== Mitogen-activated protein kinase (PPM1F) in Felis catus ==

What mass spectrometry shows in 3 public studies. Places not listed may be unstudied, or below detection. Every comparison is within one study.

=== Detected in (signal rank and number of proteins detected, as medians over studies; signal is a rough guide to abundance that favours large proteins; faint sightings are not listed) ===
  renal medulla [rank 690 of 2400 (1 study)]
  oocytes [rank 1200 of 3200 (1 study)]
  skeletal muscle [rank 1100 of 2100 (1 study)]
  renal cortex [rank 1400 of 2600 (1 study)]